Proteins co-immunoprecipitated with HA-tagged IglF from Francisella novicida U112 compared with an untagged wild-type control

Francisella tularensis subsp. novicida uses an unusual type VI secretion system, encoded on the Francisella pathogenicity island, to deliver effectors into host cells. At the tip of this machine sits a spike made of VgrG and the PAAR-like protein IglG. IglF is a protein of previously unknown function that clamps the N-terminal domain of IglG. Anti-HA pull-downs from a strain expressing HA-tagged IglF were compared with identical pull-downs from the wild-type strain, which lacks the tag, to find proteins that associate with IglF.

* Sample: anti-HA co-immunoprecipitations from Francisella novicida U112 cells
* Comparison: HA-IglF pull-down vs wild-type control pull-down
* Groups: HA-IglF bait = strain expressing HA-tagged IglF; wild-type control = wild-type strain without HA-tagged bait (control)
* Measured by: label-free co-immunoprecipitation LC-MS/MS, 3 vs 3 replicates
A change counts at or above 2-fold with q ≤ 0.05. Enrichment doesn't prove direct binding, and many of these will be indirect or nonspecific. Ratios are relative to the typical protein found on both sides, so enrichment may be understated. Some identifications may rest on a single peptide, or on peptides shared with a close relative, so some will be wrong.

Of 497 proteins tested, 110 were enriched.

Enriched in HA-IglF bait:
symbol	description	factor	same_direction_in	q
pdpA	Uncharacterized protein	4600x	3/3	1e-06
FTN_1314	Uncharacterized protein	2500x	3/3	0.0001
FTN_1312	Uncharacterized protein	940x	3/3	1e-05
FTN_1313	Uncharacterized protein	300x	3/3	0.0001
metK	S-adenosylmethionine synthase	19x	3/3	0.002
ndh	NADH:ubiquinone reductase (non-electrogenic)	18x	3/3	0.0008
bioD	ATP-dependent dethiobiotin synthetase BioD	17x	3/3	0.0002
atpE	ATP synthase subunit c	13x	3/3	0.0008
FTN_0502	ABC transporter, involved in lipoprotein release, permease component	12x	3/3	0.001
FTN_1610	RND efflux transporter, AcrB/AcrD/AcrF family	12x	3/3	0.001
FTN_1216	Uncharacterized protein	11x	3/3	0.0006
FTN_1316	Type IV / VI secretion system DotU domain-containing protein	11x	3/3	0.003
nuoI	NADH-quinone oxidoreductase subunit I	11x	3/3	0.001
pdpC	Uncharacterized protein	9.6x	3/3	0.003
atpG	ATP synthase gamma chain	9.2x	3/3	0.0006
FTN_0274	tRNA threonylcarbamoyladenosine biosynthesis protein TsaE	8.9x	3/3	0.002
yidC	Membrane protein insertase YidC	8.8x	3/3	0.002
radA	DNA repair protein RadA	8.7x	3/3	0.002
atpF	ATP synthase subunit b	8.6x	3/3	0.001
FTN_1210	Ribokinase, pfkB family	8.5x	3/3	0.001
FTN_0649	4Fe-4S ferredoxin, FAD dependent	8.4x	3/3	0.001
ychF	Ribosome-binding ATPase YchF	8.4x	3/3	0.003
atpH	ATP synthase subunit delta	8.1x	3/3	0.0008
FTN_0604	AMP-binding protein	7.8x	3/3	0.001
FTN_1230	Uncharacterized protein	7.4x	3/3	0.002
rlmN	Dual-specificity RNA methyltransferase RlmN	7.3x	3/3	0.0008
FTN_0034	Uncharacterized protein	7.1x	3/3	0.002
kdsA	2-dehydro-3-deoxyphosphooctonate aldolase	6.9x	3/3	0.002
FTN_1750	Acyltransferase	6.4x	3/3	0.003
kdtA	3-deoxy-D-manno-octulosonic acid transferase	6.3x	3/3	0.0008
FTN_1609	Membrane fusion protein	6.2x	3/3	0.001
FTN_0925	Uncharacterized protein	5.9x	3/3	0.004
FTN_1044	Threonine synthase	5.8x	3/3	0.001
FTN_0141	ABC transporter, ATP-binding protein	5.7x	3/3	0.003
bcp	thioredoxin-dependent peroxiredoxin	5.6x	3/3	0.002
atpC	ATP synthase epsilon chain	5.3x	3/3	0.001
oppF	Peptide/opine/nickel uptake transporter (PepT) family protein	5.1x	3/3	0.001
secD	Protein translocase subunit SecD	5x	3/3	0.006
atpA	ATP synthase subunit alpha	4.7x	3/3	0.001
ftsA	Cell division protein FtsA	4.7x	3/3	0.001
atpD	ATP synthase subunit beta	4.7x	3/3	0.001
pheS	Phenylalanine--tRNA ligase alpha subunit	4.6x	3/3	0.004
lpxB	Lipid-A-disaccharide synthase	4.5x	3/3	0.003
FTN_1371	Uncharacterized protein	4.5x	3/3	0.03
FTN_0545	Glycosyl transferase, group 2	4.2x	3/3	0.01
lepA	Elongation factor 4	4.2x	3/3	0.001
FTN_1476	Cell division protein ZipA	4x	3/3	0.008
FTN_0565	Uncharacterized protein	3.9x	3/3	0.001
FTN_0157	Uncharacterized protein	3.9x	3/3	0.003
FTN_1618	Uncharacterized protein	3.9x	3/3	0.006
sufB	SufS activator complex, sufB subunit	3.9x	3/3	0.002
pepO	M13 family metallopeptidase	3.7x	3/3	0.001
deaD	ATP-dependent RNA helicase DeaD	3.7x	3/3	0.001
udk	Uridine kinase	3.6x	3/3	0.008
FTN_1175	Uncharacterized protein	3.4x	3/3	0.01
FTN_0785	Isochorismatase family protein	3.4x	3/3	0.005
FTN_0958	Glutathione-dependent peroxiredoxin	3.4x	3/3	0.002
galU	UTP--glucose-1-phosphate uridylyltransferase	3.4x	3/3	0.008
FTN_1472	ADP/GDP-polyphosphate phosphotransferase	3.4x	3/3	0.02
FTN_1372	Uncharacterized protein	3.3x	3/3	0.01
FTN_1097	Isochorismatase family protein	3.3x	3/3	0.001
tsaD	tRNA N6-adenosine threonylcarbamoyltransferase	3.1x	3/3	0.01
wbtP	Galactosyl transferase	3.1x	3/3	0.02
glpK	Glycerol kinase	3x	3/3	0.003
wbtD	Glycosyl transferase, group 1	3x	3/3	0.05
yhbG	Lipopolysaccharide export system ATP-binding protein LptB	2.9x	3/3	0.009
tyrS	Tyrosine--tRNA ligase	2.9x	3/3	0.04
sspA	Stringent starvation protein A	2.9x	3/3	0.008
parA	Chromosome partition protein A, ATPase	2.8x	3/3	0.02
FTN_0856	Thioredoxin	2.8x	3/3	0.02
nuoB	NADH-quinone oxidoreductase subunit B	2.8x	3/3	0.006
hflB	ATP-dependent zinc metalloprotease FtsH	2.8x	3/3	0.009
FTN_1143	D-lactate dehydrogenase (cytochrome)	2.8x	3/3	0.005
FTN_0634	Oxidoreductase, short chain dehydrogenase/reductase family	2.7x	3/3	0.01
dnaA	Chromosomal replication initiator protein DnaA	2.7x	3/3	0.003
pilC	Type IV pili polytopic inner membrane protein	2.7x	3/3	0.03
lepB	Signal peptidase I	2.6x	3/3	0.02
frgA	Siderophore biosynthesis protein	2.6x	3/3	0.003
acpP	Acyl carrier protein	2.5x	3/3	0.003
potG	Spermidine/putrescine import ATP-binding protein PotA	2.4x	3/3	0.008
groEL	Chaperonin GroEL	2.4x	3/3	0.01
carB	Carbamoyl phosphate synthase large chain	2.4x	3/3	0.02
purF	Amidophosphoribosyltransferase	2.4x	3/3	0.01
rpsM	Small ribosomal subunit protein uS13	2.4x	3/3	0.01
rplM	Large ribosomal subunit protein uL13	2.4x	3/3	0.008
iglD	Intracellular growth locus protein D	2.4x	3/3	0.02
rpsO	Small ribosomal subunit protein uS15	2.3x	3/3	0.01
metN	Methionine uptake transporter (MUT) family protein	2.3x	3/3	0.008
FTN_1405	ATP-binding cassette (ABC) superfamily protein	2.3x	3/3	0.01
fkpB	Peptidyl-prolyl cis-trans isomerase	2.2x	3/3	0.04
tuf	Elongation factor Tu	2.2x	3/3	0.007
FTN_0862	PAC domain-containing protein	2.2x	3/3	0.02
rplC	Large ribosomal subunit protein uL3	2.1x	3/3	0.01
rplV	Large ribosomal subunit protein uL22	2.1x	3/3	0.01

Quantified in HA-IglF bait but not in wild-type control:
gene	name	replicates_detected
cydB	Cytochrome bd-I terminal oxidase subunit II	3/3
truA	tRNA pseudouridine synthase A	3/3
kdpD	histidine kinase	3/3
FTN_0753	Uncharacterized protein	3/3
rimO	Ribosomal protein uS12 methylthiotransferase RimO	3/3
relA	GTP pyrophosphokinase	3/3
FTN_0984	ABC transporter, ATP-binding protein	3/3
FTN_0204	MoxR-like ATPase	3/3
oppD	Peptide/opine/nickel uptake transporter (PepT) family protein	3/3
FTN_1459	Short chain dehydrogenase	3/3
apt	Adenine phosphoribosyltransferase	3/3
mutL	DNA mismatch repair protein MutL	3/3
ftsI	Peptidoglycan D,D-transpeptidase FtsI	3/3
FTN_1272	Proton-dependent oligopeptide transporter (POT) family protein, di-or tripeptide:H+ symporter	3/3
tolR	Tol-Pal system protein TolR	3/3
FTN_0182	ATP-binding cassette (ABC) superfamily protein	3/3

The most enriched proteins are encoded by the pathogenicity island: PdpA, plus FTN_1312, FTN_1313 and FTN_1314, which correspond to VgrG, IglF itself and IglG, the central spike and its PAAR protein. The island's DotU homologue (FTN_1316) and PdpC are also enriched. Far more total protein came down in the tagged-strain pull-downs, so moderate enrichments of abundant membrane proteins such as ATP synthase subunits and respiratory enzymes are likely nonspecific carry-over rather than true partners.